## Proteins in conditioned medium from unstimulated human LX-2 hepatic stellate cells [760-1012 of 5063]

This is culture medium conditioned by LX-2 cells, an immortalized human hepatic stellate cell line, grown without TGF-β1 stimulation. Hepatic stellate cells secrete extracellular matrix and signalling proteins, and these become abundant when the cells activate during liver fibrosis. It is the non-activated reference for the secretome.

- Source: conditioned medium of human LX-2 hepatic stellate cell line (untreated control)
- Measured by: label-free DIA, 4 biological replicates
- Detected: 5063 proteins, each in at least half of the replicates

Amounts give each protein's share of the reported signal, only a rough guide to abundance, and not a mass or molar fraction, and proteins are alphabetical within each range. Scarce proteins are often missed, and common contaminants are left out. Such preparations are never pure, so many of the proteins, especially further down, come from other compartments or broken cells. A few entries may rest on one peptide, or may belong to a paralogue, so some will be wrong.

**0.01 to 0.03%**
- ABCB6 [Q9NP58]; known location: cell membrane and mitochondrion
- ABRACL [Q9P1F3]
- ACTN3 [Q08043]
- AIDA [Q96BJ3]
- AK1 [P00568]; known location: cytoplasm
- AKR1A1 [P14550]; known location: cytoplasm and cytosol
- AKR7A2 [O43488]; known location: mitochondrion and Golgi
- ALDH9A1 [P49189]; known location: cytoplasm and cytosol
- AP1M1 [Q9BXS5]; known location: Golgi and cytoplasmic vesicle
- AP2A1 [O95782]; known location: cell membrane and membrane
- APOE [P02649]; known location: secreted and extracellular space
- ARHGAP1 [Q07960]; known location: cytoplasm
- ARHGDIB [P52566]; known location: cytoplasm and cytosol
- ARL6IP1 [Q15041]; known location: endomembrane system and endoplasmic reticulum
- ATOX1 [O00244]
- ATP6V1A [P38606]; known location: cytoplasm and cytosol
- ATP6V1G1 [O75348]; known location: apical cell membrane
- BCAT1 [P54687]; known location: cytoplasm
- BST1 [Q10588]; known location: cell membrane
- BTD [P43251]; known location: secreted and extracellular space
- BTF3L4 [Q96K17]
- BZW1 [Q7L1Q6]
- C1S [P09871]; known location: secreted and cell surface
- C4A [P0C0L4]; known location: secreted and synapse
- CAB39 [Q9Y376]; known location: cytoplasm
- CADM4 [Q8NFZ8]; known location: membrane
- CANT1 [Q8WVQ1]; known location: endoplasmic reticulum and Golgi
- CAPN1 [P07384]; known location: cytoplasm and cell membrane
- CARHSP1 [Q9Y2V2]; known location: cytoplasm and p-body
- CAVIN1 [Q6NZI2]; known location: membrane and caveola
- CCDC124 [Q96CT7]; known location: cytoplasm and cytoskeleton
- CCN2 [P29279]; known location: secreted and extracellular space
- CD59 [P13987]; known location: cell membrane and secreted
- CD81 [P60033]; known location: cell membrane and basolateral cell membrane
- CDC42 [P60953]; known location: cell membrane and cytoplasm
- CDH13 [P55290]; known location: cell membrane and cytoplasm
- CDH4 [P55283]; known location: cell membrane
- CDV3 [Q9UKY7]; known location: cytoplasm
- CHST14 [Q8NCH0]; known location: Golgi
- CKAP5 [Q14008]; known location: cytoplasm and cytoskeleton
- CLSTN3 [Q9BQT9]; known location: postsynaptic cell membrane and endoplasmic reticulum
- CLTA [P09496]; known location: cytoplasmic vesicle membrane and membrane
- CNN2 [Q99439]
- COMP [P49747]; known location: secreted and extracellular space
- COPS2 [P61201]; known location: cytoplasm and nucleus
- COPS4 [Q9BT78]; known location: cytoplasm and nucleus
- CPNE1 [Q99829]; known location: nucleus and cytoplasm
- CRIP2 [P52943]
- CRK [P46108]; known location: cytoplasm and cell membrane
- CSNK2A1 [P68400]; known location: nucleus
- CTSB [P07858]; known location: lysosome and melanosome
- CTSC [P53634]; known location: lysosome
- CTTN [Q14247]; known location: cytoplasm and cytoskeleton
- CYRIB [Q9NUQ9]; known location: membrane and mitochondrion
- DARS1 [P14868]; known location: cytoplasm and cytosol
- DAZAP1 [Q96EP5]; known location: cytoplasm and nucleus
- DBNL [Q9UJU6]; known location: cytoplasm and cytoskeleton
- DDX1 [Q92499]; known location: nucleus and cytoplasm
- DDX3X [O00571]; known location: cell membrane and nucleus
- DDX6 [P26196]; known location: cytoplasm and p-body
- DHX15 [O43143]; known location: nucleus and nucleolus
- DNAJC8 [O75937]; known location: nucleus
- DNASE2 [O00115]; known location: lysosome
- DNM1L [O00429]; known location: cytoplasm and cytosol
- DPY30 [Q9C005]; known location: nucleus and Golgi
- DR1 [Q01658]; known location: nucleus
- DYNC1H1 [Q14204]; known location: cytoplasm and cytoskeleton
- DYNLRB1 [Q9NP97]; known location: cytoplasm and cytoskeleton
- EDF1 [O60869]; known location: cytoplasm and nucleus
- EDIL3 [O43854]; known location: secreted
- EDN1 [P05305]; known location: secreted
- EFEMP2 [O95967]; known location: secreted and extracellular space
- EIF2S2 [P20042]; known location: cytoplasm and cytosol
- EIF3B [P55884]; known location: cytoplasm and stress granule
- EIF3E [P60228]; known location: cytoplasm and nucleus
- EIF3F [O00303]; known location: cytoplasm
- EIF3I [Q13347]; known location: cytoplasm
- EIF4E [P06730]; known location: cytoplasm and p-body
- EIF5 [P55010]; known location: cytoplasm
- EIF5B [O60841]; known location: cytoplasm
- EPRS1 [P07814]; known location: cytoplasm and cytosol
- EPS15L1 [Q9UBC2]; known location: cell membrane and nucleus
- ERAP1 [Q9NZ08]; known location: endoplasmic reticulum
- ERO1A [Q96HE7]; known location: endoplasmic reticulum and Golgi
- EXT1 [Q16394]; known location: Golgi and endoplasmic reticulum
- FBN2 [P35556]; known location: secreted and extracellular space
- FERMT2 [Q96AC1]; known location: cytoplasm and cell cortex
- FGF2 [P09038]; known location: secreted and nucleus
- FH [P07954]; known location: mitochondrion and cytoplasm
- FHL1 [Q13642]; known location: cytoplasm and nucleus
- GBA1 [P04062]; known location: lysosome
- GBP1 [P32455]; known location: cytoplasmic vesicle membrane and Golgi
- GLB1 [P16278]; known location: lysosome and cytoplasm
- GLRX3 [O76003]; known location: cytoplasm and cytosol
- GM2A [P17900]; known location: lysosome
- GNG12 [Q9UBI6]; known location: cell membrane
- GNPDA1 [P46926]; known location: cytoplasm
- GOLM1 [Q8NBJ4]; known location: Golgi
- GPS1 [Q13098]; known location: cytoplasm and nucleus
- GRB2 [P62993]; known location: nucleus and cytoplasm
- HAS1 [Q92839]; known location: membrane
- HEBP1 [Q9NRV9]; known location: cytoplasm
- HNRNPF [P52597]; known location: nucleus and nucleoplasm
- HNRNPL [P14866]; known location: nucleus and nucleoplasm
- HNRNPUL2 [Q1KMD3]; known location: nucleus
- HSP90AB2P [Q58FF8]; known location: cytoplasm
- IARS1 [P41252]; known location: cytoplasm and cytosol
- IDE [P14735]; known location: cytoplasm and cytosol
- ISOC1 [Q96CN7]
- ITGA3 [P26006]; known location: cell membrane and cell projection
- ITGA5 [P08648]; known location: cell membrane and cell junction
- JPT2 [Q9H910]; known location: cytoplasm and nucleus
- KARS1 [Q15046]; known location: cytoplasm and cytosol
- KIF5B [P33176]; known location: cytoplasm and cytoskeleton
- KPNA3 [O00505]; known location: cytoplasm and nucleus
- KPNA6 [O60684]
- KTN1 [Q86UP2]; known location: endoplasmic reticulum
- LAMP1 [P11279]; known location: lysosome and endosome membrane
- LANCL1 [O43813]; known location: cytoplasm and cell membrane
- LDLR [P01130]; known location: cell membrane and membrane
- LIPA [P38571]; known location: lysosome
- LPCAT1 [Q8NF37]; known location: endoplasmic reticulum and Golgi
- LRRFIP1 [Q32MZ4]; known location: nucleus and cytoplasm
- MAN2A1 [Q16706]; known location: Golgi
- MAP3K5 [Q99683]; known location: cytoplasm and endoplasmic reticulum
- MATN2 [O00339]; known location: secreted
- MATR3 [P43243]; known location: nucleus
- MCTS1 [Q9ULC4]; known location: cytoplasm
- MGAT2 [Q10469]; known location: Golgi
- MOB1B/MOB1A [Q7L9L4]; known location: cytoplasm and nucleus
- MYH10 [P35580]; known location: cell projection and lamellipodium
- NAA15 [Q9BXJ9]; known location: cytoplasm and nucleus
- NAGK [Q9UJ70]
- NAPA [P54920]; known location: cell membrane
- NDRG3 [Q9UGV2]
- NEDD8 [Q15843]; known location: nucleus
- NENF [Q9UMX5]; known location: secreted and extracellular space
- NHERF1 [O14745]; known location: cytoplasm and apical cell membrane
- NIPSNAP3A [Q9UFN0]; known location: cytoplasm and cytosol
- NIT2 [Q9NQR4]; known location: cytoplasm
- NMT1 [P30419]; known location: cytoplasm and cytosol
- NT5E [P21589]; known location: cell membrane
- NUCKS1 [Q9H1E3]; known location: nucleus and chromosome
- NUDT21 [O43809]; known location: nucleus and cytoplasm
- NUDT5 [Q9UKK9]; known location: nucleus
- NUP54 [Q7Z3B4]; known location: nucleus and nuclear pore complex
- OAF [Q86UD1]
- OSTF1 [Q92882]; known location: cytoplasm
- OXCT1 [P55809]; known location: mitochondrion
- PARVA [Q9NVD7]; known location: cell junction and focal adhesion
- PFAS [O15067]; known location: cytoplasm
- PFDN1 [O60925]
- PLIN3 [O60664]; known location: lipid droplet and endosome membrane
- PLTP [P55058]; known location: secreted and nucleus
- PPIL1 [Q9Y3C6]; known location: nucleus
- PPP1R12A [O14974]; known location: cytoplasm and cytoskeleton
- PPP1R7 [Q15435]; known location: nucleus
- PRDX4 [Q13162]; known location: cytoplasm and endoplasmic reticulum
- PRKDC [P78527]; known location: nucleus and nucleolus
- PRMT1 [Q99873]; known location: nucleus and nucleoplasm
- PSG4 [Q00888]; known location: secreted
- PSMB10 [P40306]; known location: cytoplasm and nucleus
- PSMB9 [P28065]; known location: cytoplasm and nucleus
- PSMC2 [P35998]; known location: cytoplasm
- PSMD1 [Q99460]
- PSMD3 [O43242]
- PSMD5 [Q16401]
- PSMD9 [O00233]
- PTPA [Q15257]; known location: cytoplasm and nucleus
- PTPN11 [Q06124]; known location: cytoplasm and nucleus
- PUF60 [Q9UHX1]; known location: nucleus
- PURA [Q00577]; known location: nucleus
- PVR [P15151]; known location: cell membrane and secreted
- RAB7A [P51149]; known location: cytoplasmic vesicle and phagosome membrane
- RALA [P11233]; known location: cell membrane and cleavage furrow
- RBM12 [Q9NTZ6]; known location: nucleus
- RCC1 [P18754]; known location: nucleus and chromosome
- RCC2 [Q9P258]; known location: nucleus and nucleolus
- RHOC [P08134]; known location: cell membrane and cleavage furrow
- RNASEH2A [O75792]; known location: nucleus
- RNPS1 [Q15287]; known location: nucleus and cytoplasm
- ROCK1 [Q13464]; known location: cytoplasm and cytoskeleton
- RPA2 [P15927]; known location: nucleus and pml body
- RPL13 [P26373]; known location: cytoplasm
- RPL13A [P40429]; known location: cytoplasm
- RPL15 [P61313]; known location: cytoplasm
- RPL18A [Q02543]; known location: cytoplasm
- RPL21 [P46778]; known location: cytoplasm and cytosol
- RPL23 [P62829]; known location: cytoplasm
- RPL24 [P83731]; known location: cytoplasm
- RPL35A [P18077]; known location: cytoplasm
- RPL8 [P62917]; known location: cytoplasm
- RPL9 [P32969]; known location: cytoplasm
- RPS11 [P62280]; known location: cytoplasm and nucleus
- RPS13 [P62277]; known location: cytoplasm and nucleus
- RPS17 [P08708]; known location: cytoplasm and nucleus
- RPS23 [P62266]; known location: cytoplasm and cytosol
- RPS24 [P62847]; known location: cytoplasm and nucleus
- RPS4X [P62701]; known location: cytoplasm and nucleus
- RTRAF [Q9Y224]; known location: nucleus and cytoplasm
- RUVBL2 [Q9Y230]; known location: nucleus and nucleoplasm
- SAE1 [Q9UBE0]; known location: nucleus
- SAR1A [Q9NR31]; known location: endoplasmic reticulum and Golgi
- SBDS [Q9Y3A5]; known location: cytoplasm and nucleus
- SCRN3 [Q0VDG4]
- SCYL1 [Q96KG9]; known location: cytoplasm and cytoskeleton
- SDF4 [Q9BRK5]; known location: Golgi and cytoplasm
- SEC31A [O94979]; known location: cytoplasm and cytoplasmic vesicle
- SERBP1 [Q8NC51]; known location: cytoplasm and nucleus
- SF3A3 [Q12874]; known location: nucleus
- SF3B1 [O75533]; known location: nucleus
- SGTA [O43765]; known location: cytoplasm and nucleus
- SH3BGRL [O75368]; known location: cytoplasm and cytosol
- SLC3A2 [P08195]; known location: apical cell membrane and cell membrane
- SMARCA5 [O60264]; known location: nucleus and chromosome
- SMU1 [Q2TAY7]; known location: cytoplasm and nucleus
- SNX12 [Q9UMY4]; known location: membrane
- SNX3 [O60493]; known location: early endosome and cytoplasmic vesicle
- SOD2 [P04179]; known location: mitochondrion
- SPECC1L [Q69YQ0]; known location: cytoplasm and cytoskeleton
- SRP72 [O76094]; known location: cytoplasm and endoplasmic reticulum
- SRRM2 [Q9UQ35]; known location: nucleus
- SRRT [Q9BXP5]; known location: nucleus and nucleoplasm
- SSB [P05455]; known location: nucleus
- STC1 [P52823]; known location: secreted
- STRAP [Q9Y3F4]; known location: cytoplasm and nucleus
- SUGT1 [Q9Y2Z0]; known location: cytoplasm and nucleus
- SUPT4H1 [P63272]; known location: nucleus
- TAOK3 [Q9H2K8]; known location: cytoplasm and cell membrane
- TARDBP [Q13148]; known location: nucleus and cytoplasm
- TGFB2 [P61812]; known location: secreted and extracellular space
- THRAP3 [Q9Y2W1]; known location: nucleus and nucleoplasm
- TJP2 [Q9UDY2]; known location: cell junction and adherens junction
- TMOD3 [Q9NYL9]; known location: cytoplasm and cytoskeleton
- TOP2A [P11388]; known location: cytoplasm and nucleus
- TRIM28 [Q13263]; known location: nucleus
- TSN [Q15631]; known location: cytoplasm and nucleus
- TXNDC12 [O95881]; known location: endoplasmic reticulum
- UAP1 [Q16222]; known location: cytoplasm and cytosol
- UBA2 [Q9UBT2]; known location: cytoplasm and nucleus
- UBE2D3/UBE2D2 [P61077]; known location: cell membrane and endosome membrane
- UBE2L3 [P68036]; known location: nucleus and cytoplasm
- UBE2M [P61081]
- UBE2Z [Q9H832]; known location: cytoplasm and nucleus
- UBFD1 [O14562]
- ULBP2 [Q9BZM5]; known location: cell membrane and endoplasmic reticulum
- UROD [P06132]; known location: cytoplasm and cytosol
- USP7 [Q93009]; known location: nucleus and cytoplasm
- VBP1 [P61758]; known location: cytoplasm and nucleus
- VPS29 [Q9UBQ0]; known location: cytoplasm and membrane
- VTA1 [Q9NP79]; known location: cytoplasm and endosome membrane
- XPO7 [Q9UIA9]; known location: cytoplasm and nucleus
- YIPF3 [Q9GZM5]; known location: cell membrane and cytoplasm